**Whole-cell proteome of Pseudomonas fluorescens isolate PFR46H06 grown in brain–heart infusion broth [1-416 of 833]**

Pseudomonas fluorescens is a Gram-negative soil and plant-surface bacterium that is being studied as a possible biocontrol agent against the foodborne pathogen Listeria monocytogenes. Isolate PFR46H06 came from an apple packhouse in New Zealand and inhibited Listeria on agar, though with a smaller zone than related isolates. Cells were grown for 24 h in brain–heart infusion broth, pelleted, and lysed whole for proteomics, with particular interest in the type VI secretion system, a contact-dependent apparatus that injects toxic effectors into neighbouring cells.

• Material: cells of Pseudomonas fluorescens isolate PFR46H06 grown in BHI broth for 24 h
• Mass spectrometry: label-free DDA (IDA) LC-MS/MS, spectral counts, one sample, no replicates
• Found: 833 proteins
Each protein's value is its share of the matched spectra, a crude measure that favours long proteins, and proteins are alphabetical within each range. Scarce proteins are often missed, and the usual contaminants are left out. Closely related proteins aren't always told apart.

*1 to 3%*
gene	description
atpA	ATP synthase subunit alpha
rpoB	DNA-directed RNA polymerase subunit beta
rpoC	DNA-directed RNA polymerase subunit beta'
rpsB_3	Small ribosomal subunit protein uS2
tuf1	Elongation factor Tu
U0037_23100	OmpA family protein

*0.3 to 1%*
gene	name
atpD	ATP synthase subunit beta
BFW87_13570	NADP-dependent malic enzyme
BFW87_13840	Pyruvate dehydrogenase E1 component
BFW87_20815	Dihydrolipoyl dehydrogenase
BFW87_27355	Aconitate hydratase B
BK671_04215	Glyceraldehyde-3-phosphate dehydrogenase
carB	Carbamoyl phosphate synthase large chain
CIB54_24510	30S ribosomal protein S1
deaD_3	ATP-dependent RNA helicase DeaD
dnaK	Chaperone protein DnaK
E4T65_14130	Thioredoxin peroxidase
fusA_1	Elongation factor G
glyA2_2	Serine hydroxymethyltransferase
groEL	Chaperonin GroEL
guaA_2	GMP synthase [glutamine-hydrolyzing]
hupB_1	DNA-binding protein HRm
icd2	Isocitrate dehydrogenase
IFU03_00250	Succinate dehydrogenase flavoprotein subunit
ilvC	Ketol-acid reductoisomerase (NADP(+))
IM720_10400	2-oxoglutarate dehydrogenase E1 component
infB	Translation initiation factor IF-2
mreB	Cell shape-determining protein MreB
mvaT	Transcriptional regulator MvaT, P16 subunit
odhB	2-oxoglutarate dehydrogenase complex dihydrolipoyllysine-residue succinyltransferase
pnp	Polyribonucleotide nucleotidyltransferase
PS683_02740	Ribonucleoside-diphosphate reductase
rng_1	Ribonuclease E
rplA	Large ribosomal subunit protein uL1
rplB	Large ribosomal subunit protein uL2
rplC	Large ribosomal subunit protein uL3
rplD	50S ribosomal protein L4
rplE	Large ribosomal subunit protein uL5
rplJ	Large ribosomal subunit protein uL10
rplN	Large ribosomal subunit protein uL14
rplP	Large ribosomal subunit protein uL16
rplQ	Large ribosomal subunit protein bL17
rplR	Large ribosomal subunit protein uL18
rplS	Large ribosomal subunit protein bL19
rplW	Large ribosomal subunit protein uL23
rpoA	DNA-directed RNA polymerase subunit alpha
rpsF	Small ribosomal subunit protein bS6
rpsG	Small ribosomal subunit protein uS7
rpsH	Small ribosomal subunit protein uS8
rpsR	Small ribosomal subunit protein bS18
rpsS	Small ribosomal subunit protein uS19
SAMN04488487_0482	Phosphoenolpyruvate synthase
SAMN04488487_1635	Transketolase
SAMN04488487_1647	Adenosylhomocysteinase
SAMN04488487_2608	Acetyltransferase component of pyruvate dehydrogenase complex
SAMN04488487_2766	Biotin carboxylase
SAMN04488487_3592	Cold-shock DNA-binding protein family
SAMN04488487_6015	Bacterial nucleoid protein HU beta subunit
sucC	Succinate--CoA ligase
sucD	Succinate--CoA ligase
tsf_1	Elongation factor Ts
typA	Large ribosomal subunit assembly factor BipA
U0037_05715	Glutamate/aspartate ABC transporter substrate-binding protein
U0037_05795	Argininosuccinate synthase
U0037_06435	CTP synthase
U0037_08570	Elongation factor P
U0037_17520	NAD-glutamate dehydrogenase
U0037_20780	Cold-shock protein
U0037_28030	Peptidylprolyl isomerase

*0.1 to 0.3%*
gene	protein_name
A1D17_24850	Adenylosuccinate lyase
adk_1	Adenylate kinase
alaS_2	Alanine--tRNA ligase
argB_2	Acetylglutamate kinase
argC	N-acetyl-gamma-glutamyl-phosphate reductase
argH1	Argininosuccinate lyase
argS	Arginine--tRNA ligase
arnA	Bifunctional polymyxin resistance protein ArnA
aspA	Aspartate ammonia-lyase
aspS	Aspartate--tRNA(Asp/Asn) ligase
atpF	ATP synthase subunit b
atpG	ATP synthase gamma chain
atpH	ATP synthase subunit delta
bamA_1	Outer membrane protein assembly factor BamA
BFW87_01810	Sulfatase N-terminal domain-containing protein
BFW87_05480	Threonine synthase
BFW87_06230	Thioredoxin reductase
BFW87_09065	Methylenetetrahydrofolate reductase
BFW87_11360	Beta sliding clamp
BFW87_12955	dTDP-glucose 4,6-dehydratase
BFW87_18720	L-threonine dehydrogenase
BK671_25020	Elongation factor Tu
braC_1	Leucine-, isoleucine-, valine-, threonine-, and alanine-binding protein
cfiB	Biotin carboxylase
CFN16_00360	4-aminobutyrate--2-oxoglutarate transaminase
cgtA	GTPase Obg
CIB54_00770	Outer membrane porin, OprD family
CIB54_03840	Hydrogen peroxide-inducible genes activator
CIB54_07105	Multidrug transporter
CIB54_07790	OmpA-like domain-containing protein
CIB54_10320	Homoserine dehydrogenase
CIB54_14835	D-3-phosphoglycerate dehydrogenase
CIB54_23480	Peptidyl-prolyl cis-trans isomerase
clpX	ATP-dependent Clp protease ATP-binding subunit ClpX
dapD	2,3,4,5-tetrahydropyridine-2,6-dicarboxylate N-succinyltransferase
DL347_01180	DegT/DnrJ/EryC1/StrS aminotransferase family protein
DL347_03265	DUF4398 domain-containing protein
DL347_03980	Efflux RND transporter periplasmic adaptor subunit
DL347_04530	Outer membrane protein assembly factor BamC
DL347_04975	Glyceraldehyde-3-phosphate dehydrogenase
DL347_08940	Bifunctional protein PutA
DL347_09125	Glutamate synthase
DL347_23560	3-oxoacyl-[acyl-carrier-protein] synthase 1
DL347_29385	NADH-quinone oxidoreductase
DL347_30895	3-oxoacyl-[acyl-carrier-protein] reductase
DL347_31555	Electron transfer flavoprotein subunit beta
dnaK_2	Chaperone protein DnaK
E4T65_00780	Glutaminase-asparaginase
E4T65_03220	Electron transfer flavoprotein subunit alpha
E4T65_04265	Phosphomannomutase/phosphoglucomutase
E4T65_08780	Carbamoyltransferase
E4T65_11330	TonB-dependent receptor family protein
E4T65_13595	OmpH family outer membrane protein
E4T65_19225	serine-type D-Ala-D-Ala carboxypeptidase
E4T65_28425	NADP-dependent succinate-semialdehyde dehydrogenase I
engD	Ribosome-binding ATPase YchF
ettA_1	Energy-dependent translational throttle protein EttA
fadB	Fatty acid oxidation complex subunit alpha
fba	Fructose-1,6-bisphosphate aldolase
fbp_1	Fructose-1,6-bisphosphatase class 1
ffh	Signal recognition particle protein
ftsA	Cell division protein FtsA
ftsH	ATP-dependent zinc metalloprotease FtsH
ftsZ_1	Cell division protein FtsZ
gatA_6	Glutamyl-tRNA(Gln) amidotransferase subunit A
gatB_2	Aspartyl/glutamyl-tRNA(Asn/Gln) amidotransferase subunit B
glnA_1	Glutamine synthetase
glpK	Glycerol kinase
gltD	Glutamate synthase NADPH small chain
groL	Chaperonin GroEL
guaB	Inosine-5'-monophosphate dehydrogenase
gyrA	DNA gyrase subunit A
gyrB	DNA gyrase subunit B
hcp1_3	Protein hcp1
htpG	Chaperone protein HtpG
IFU03_09110	Sugar ABC transporter substrate-binding protein
IFU03_22565	Protein tas
IFU03_23210	Peptidyl-prolyl cis-trans isomerase
IFU03_24990	Superoxide dismutase
ileS1	Isoleucine--tRNA ligase 1
ilvD_2	Dihydroxy-acid dehydratase
IM720_04250	TonB-dependent copper receptor
IM720_14480	Peptidylprolyl isomerase
infC	Translation initiation factor IF-3
kdsA_3	2-dehydro-3-deoxyphosphooctonate aldolase
ldc	ornithine decarboxylase
leuA_2	2-isopropylmalate synthase
leuS_1	Leucine--tRNA ligase
lysU	Lysine--tRNA ligase
metK	S-adenosylmethionine synthase
mqo_4	malate dehydrogenase (quinone)
murA	UDP-N-acetylglucosamine 1-carboxyvinyltransferase
murC	UDP-N-acetylmuramate--L-alanine ligase
ndk	Nucleoside diphosphate kinase
nusG	Transcription termination/antitermination protein NusG
oadA	Sodium-extruding oxaloacetate decarboxylase subunit alpha
pal_1	Peptidoglycan-associated lipoprotein
PFLmoz3_01487	D-2-hydroxyglutarate dehydrogenase
prlC	Oligopeptidase A
PS683_02137	Uncharacterized protein
PS683_02350	Uncharacterized protein
PS683_02496	Imelysin-like domain-containing protein
PS683_02548	Ferritin/DPS domain-containing protein
PS683_02608	Imelysin-like domain-containing protein
PS683_02618	Putative sugar-binding periplasmic protein
PS683_03599	Peptidyl-prolyl cis-trans isomerase
PS683_04921	Electron transfer flavoprotein-ubiquinone oxidoreductase
PS833_00340	EvpB family type VI secretion protein
PS880_03445	Major outer membrane lipoprotein
purC	Phosphoribosylaminoimidazole-succinocarboxamide synthase
purF_2	Amidophosphoribosyltransferase
purH	Bifunctional purine biosynthesis protein PurH
purL	Phosphoribosylformylglycinamidine synthase
purT_1	Formate-dependent phosphoribosylglycinamide formyltransferase
rapA	RNA polymerase-associated protein RapA
recA_2	Protein RecA
rho	Transcription termination factor Rho
rplF	Large ribosomal subunit protein uL6
rplK	Large ribosomal subunit protein uL11
rplO	Large ribosomal subunit protein uL15
rplT	Large ribosomal subunit protein bL20
rplU	Large ribosomal subunit protein bL21
rplV	Large ribosomal subunit protein uL22
rpmB	Large ribosomal subunit protein bL28
rpmC	50S ribosomal protein L29
rpmE	Large ribosomal subunit protein bL31
rpoD_2	RNA polymerase sigma factor RpoD
rpsA_1	RpsA_1 protein
rpsI	Small ribosomal subunit protein uS9
rpsJ	Small ribosomal subunit protein uS10
rpsK	Small ribosomal subunit protein uS11
rpsL	Small ribosomal subunit protein uS12
rpsN	Small ribosomal subunit protein uS14
rpsQ	Small ribosomal subunit protein uS17
rpsT	Small ribosomal subunit protein bS20
rpsU	Small ribosomal subunit protein bS21
SAMN04488487_0209	Septum site-determining protein MinD
SAMN04488487_0864	Fumarate hydratase class I
SAMN04488487_1842	Thioredoxin
SAMN04488487_2670	Protein HflK
SAMN04488487_2671	Protein HflC
SAMN04488487_4157	Citrate synthase
SAMN04488487_5018	Iron uptake system component EfeO
SAMN04488487_5312	UTP--glucose-1-phosphate uridylyltransferase
SAMN04488487_5881	NADH-quinone oxidoreductase subunit F
secA	Protein translocase subunit SecA
secD	Protein translocase subunit SecD
ssb_1	Single-stranded DNA-binding protein
sthA	Soluble pyridine nucleotide transhydrogenase
tig	Trigger factor
topA_1	DNA topoisomerase 1
tyrB	Aminotransferase
tyrS	Tyrosine--tRNA ligase
U0037_00735	YdgA family protein
U0037_01110	MetQ/NlpA family ABC transporter substrate-binding protein
U0037_01350	Phosphoenolpyruvate carboxykinase
U0037_01485	OprD family porin
U0037_02625	Adenylosuccinate synthase
U0037_03675	50S ribosomal protein L25/general stress protein Ctc
U0037_03680	Ribose-phosphate pyrophosphokinase
U0037_03920	Outer membrane protein assembly factor BamD
U0037_05285	Valine--tRNA ligase
U0037_05300	Leucyl aminopeptidase
U0037_05450	Glucose/quinate/shikimate family membrane-bound PQQ-dependent dehydrogenase
U0037_06425	Acetyl-CoA carboxylase carboxyltransferase subunit alpha
U0037_06630	OmpA family protein
U0037_06645	Glycine zipper 2TM domain-containing protein
U0037_06885	Efflux RND transporter permease subunit
U0037_09090	Succinate dehydrogenase iron-sulfur subunit
U0037_13925	Ribonucleotide-diphosphate reductase subunit beta
U0037_14980	Histone-like nucleoid-structuring protein, MvaT/MvaU family
U0037_17895	Saccharopine dehydrogenase family protein
U0037_19335	Glutamine--tRNA ligase/YqeY domain fusion protein
U0037_19600	SurA N-terminal domain-containing protein
U0037_19830	Branched-chain amino acid aminotransferase
U0037_20800	Nucleoside hydrolase
U0037_22375	Amino acid aminotransferase
U0037_22695	DEAD/DEAH box helicase
U0037_23770	Aspartate kinase
U0037_23820	Aspartate aminotransferase family protein
U0037_24225	Bifunctional 4-hydroxy-2-oxoglutarate aldolase/2-dehydro-3-deoxy-phosphogluconate aldolase
U0037_24965	Co-chaperone GroES
U0037_24995	Proline--tRNA ligase
U0037_25370	IscS subfamily cysteine desulfurase
U0037_27515	OmpW family outer membrane protein
U0037_28025	LPS-assembly protein LptD
U0037_28675	Phosphoglycerate kinase
U0037_28770	DEAD/DEAH box helicase
U0037_29440	OprD family porin
U0037_29955	Xanthine phosphoribosyltransferase
U0037_30120	RidA family protein
VC35_20090	Pyruvate kinase

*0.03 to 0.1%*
gene	protein_name
A0A5E7UYD3	Carbamoyl phosphate synthase small chain
A1D17_10110	Lipopolysaccharide export system ATP-binding protein LptB
accD_1	Acetyl-coenzyme A carboxylase carboxyl transferase subunit beta
amn	AMP nucleosidase
AO353_07955	Transketolase
asd	Aspartate-semialdehyde dehydrogenase
betB	Betaine aldehyde dehydrogenase
BFW87_01735	DUF2059 domain-containing protein
BFW87_03870	3-oxoacyl-[acyl-carrier-protein] synthase 2
BFW87_09965	YecA family protein
BFW87_11305	Probable chromosome-partitioning protein ParB
BFW87_11830	Methionine ABC transporter substrate-binding protein
BFW87_16000	Metalloprotease PmbA
BFW87_17285	Bacterioferritin
BFW87_18095	S-(hydroxymethyl)glutathione dehydrogenase
BFW87_19925	Diguanylate cyclase
BFW87_26060	Alkyl hydroperoxide reductase C
BFW87_29710	ATP-dependent Clp protease ATP-binding subunit ClpA
BFW87_29730	Isocitrate dehydrogenase
BK672_05690	Methionine synthase
C6Y56_01280	Chemotaxis protein CheY
C7A10_05010	Glutamate-pyruvate aminotransferase AlaA
C7A10_12355	Protein-export membrane protein SecG
CIB54_06105	Pyrimidine/purine nucleotide 5'-monophosphate nucleosidase
CIB54_20110	Catalase
clpB	Chaperone protein ClpB
cobW	Cobalamin biosynthesis protein CobW
CP335_00340	Glutamate synthase
cysC	Multifunctional fusion protein
der_2	GTPase Der
dksA1	Transcriptional regulator, TraR/DksA family
DL347_00390	FAD-dependent oxidoreductase
DL347_06545	Probable ATP-binding protein YbiT
DL347_08710	Channel protein TolC
DL347_10675	Cytochrome c1
DL347_12015	Ketoacyl-ACP synthase III
DL347_12020	Flagellin
DL347_14990	Gluconokinase
DL347_15545	Nucleotide-binding protein DL347_15545
DL347_19385	Acetolactate synthase
DL347_20360	Glycerol-3-phosphate dehydrogenase
E4T63_23520	Chromosome partitioning protein ParA
E4T65_00730	Lipoprotein
E4T65_01925	Chemotaxis protein CheV
E4T65_05230	DUF883 domain-containing protein
E4T65_05835	Phosphoglucomutase
E4T65_10685	Arabinose 5-phosphate isomerase
E4T65_10815	M48 family peptidase
edd	Phosphogluconate dehydratase
fabD_2	Malonyl CoA-acyl carrier protein transacylase
fepE	Chain length determinant protein
fpr_2	Ferredoxin--NADP reductase
fur	Ferric uptake regulation protein
fusA	Elongation factor G
fusA1	Elongation factor G
gap1	Glyceraldehyde-3-phosphate dehydrogenase
glmM_2	Phosphoglucosamine mutase
glnK	Nitrogen regulatory protein PII
greA	Transcription elongation factor GreA
grpE_3	Protein GrpE
gshB	Glutathione synthetase
hemL	Glutamate-1-semialdehyde 2,1-aminomutase
hisA	1-(5-phosphoribosyl)-5-[(5-phosphoribosylamino)methylideneamino] imidazole-4-carboxamide isomerase
hisB_1	Imidazoleglycerol-phosphate dehydratase
hisG	ATP phosphoribosyltransferase
hppD	4-hydroxyphenylpyruvate dioxygenase
hscA	Chaperone protein HscA homolog
hslU_1	ATP-dependent protease ATPase subunit HslU
IFU03_06580	Flagellin
IM720_02795	ABC transporter substrate-binding protein
IM720_25125	ABC transporter substrate-binding protein
IM720_25645	Pseudouridine synthase
IM720_25720	Ornithine carbamoyltransferase
infA	Translation initiation factor IF-1
ispG_2	4-hydroxy-3-methylbut-2-en-1-yl diphosphate synthase (flavodoxin)
J7E47_21200	Inositol-1-monophosphatase
lptA	Lipopolysaccharide export system protein LptA
lpxC_2	UDP-3-O-acyl-N-acetylglucosamine deacetylase
map	Methionine aminopeptidase
mcpS_10	Methyl-accepting chemotaxis protein
metG	Methionine--tRNA ligase
mqo2	Probable malate:quinone oxidoreductase
mqo_2	Probable malate:quinone oxidoreductase
mutS	DNA mismatch repair protein MutS
nuoD	NADH-quinone oxidoreductase subunit C/D
osmY_3	Osmotically-inducible protein Y
PFL603g_03455	FAD dependent oxidoreductase
PFL603g_05413	Transcriptional regulator SutA RNAP-binding domain-containing protein
PFLmoz3_04659	Dihydrolipoyllysine-residue acetyltransferase component of pyruvate dehydrogenase complex
pgi	Glucose-6-phosphate isomerase
pheS	Phenylalanine--tRNA ligase alpha subunit
pheT	Phenylalanine--tRNA ligase beta subunit
PS683_00366	Periplasmic beta-glucosidase
PS683_00504	Uncharacterized protein
PS683_01652	6-phosphogluconate dehydrogenase, NAD(+)-dependent, decarboxylating
PS683_02006	Biopolymer transport protein ExbB
PS683_02408	Ancillary SecYEG translocon subunit
PS683_03205	Uncharacterized protein
PS683_03563	Probable transcriptional regulatory protein PS683_03563
PS683_04179	endopeptidase La
PS683_04253	Aminoglycoside phosphotransferase domain-containing protein
PS683_04501	DUF1993 domain-containing protein
PS683_04800	Uncharacterized protein
PS683_05310	Glycosyltransferase 2-like domain-containing protein
PS683_05510	Adenine deaminase
PS718_03681	phosphoenolpyruvate--protein phosphotransferase
pyrH	Uridylate kinase
relA	GTP pyrophosphokinase
rkpK	UDP-glucose 6-dehydrogenase
rlmL_2	Ribosomal RNA large subunit methyltransferase K/L
rplI	Large ribosomal subunit protein bL9
rpmA	Large ribosomal subunit protein bL27
rpmG	Large ribosomal subunit protein bL33
rpsM	Small ribosomal subunit protein uS13
rpsP	Small ribosomal subunit protein bS16
SAMN04488487_0303	Putative pterin-4-alpha-carbinolamine dehydratase
SAMN04488487_0981	Iron-sulfur cluster assembly scaffold protein IscU
SAMN04488487_0990	Sec translocon accessory complex subunit YajC
SAMN04488487_1784	Putrescine transport system substrate-binding protein
SAMN04488487_3136	Z-ring associated protein G
SAMN04488487_4619	Sterol carrier protein
secB	Protein-export protein SecB
speA	Biosynthetic arginine decarboxylase
thrS_1	Threonine--tRNA ligase
TK06_12645	Vi polysaccharide biosynthesis protein VipA/TviB
tolB	Tol-Pal system protein TolB
truB	tRNA pseudouridine synthase B
U0037_01870	Glucan biosynthesis protein G
U0037_02620	ATP phosphoribosyltransferase regulatory subunit
U0037_02780	SDR family oxidoreductase
U0037_03730	Acyloxyacyl hydrolase
U0037_04125	Peptide chain release factor 3
U0037_04580	YajG family lipoprotein
U0037_04690	OmpA family lipoprotein
U0037_07735	ATP-binding cassette domain-containing protein
U0037_13580	D-glycerate dehydrogenase
U0037_15560	U32 family peptidase
U0037_17890	Carboxynorspermidine decarboxylase
U0037_19865	SidA/IucD/PvdA family monooxygenase
U0037_20960	O-succinylhomoserine sulfhydrylase
U0037_21940	M18 family aminopeptidase
U0037_22895	Adenine phosphoribosyltransferase
U0037_23055	Quinone-dependent dihydroorotate dehydrogenase
U0037_23580	YceD family protein
U0037_25920	Polyprenyl synthetase family protein
U0037_26285	Polynucleotide adenylyltransferase PcnB
U0037_28200	Phenylacyl-CoA dehydrogenase
U0037_29055	Pitrilysin family protein
U0037_29115	Class I SAM-dependent rRNA methyltransferase
U0037_30515	Tim44 domain-containing protein
ubiE	Ubiquinone/menaquinone biosynthesis C-methyltransferase UbiE
uvrA_2	UvrABC system protein A
VC34_28905	glycine dehydrogenase (aminomethyl-transferring)
VD17_30415	Glycine cleavage system P-protein N-terminal domain-containing protein
yfgL	Outer membrane protein assembly factor BamB

The most abundant proteins are those of a growing bacterium: elongation factors Tu, G and Ts, RNA polymerase subunits, many ribosomal proteins, ATP synthase subunits and the chaperones GroEL and DnaK. Citric acid cycle enzymes such as aconitate hydratase B, succinyl-CoA ligase, 2-oxoglutarate dehydrogenase and succinate dehydrogenase rank high, alongside an OmpA family outer membrane protein and cold-shock proteins. The peptides were matched against sequences from many P. fluorescens group strains, so gene names and locus tags come from different reference genomes rather than from this isolate's own genome.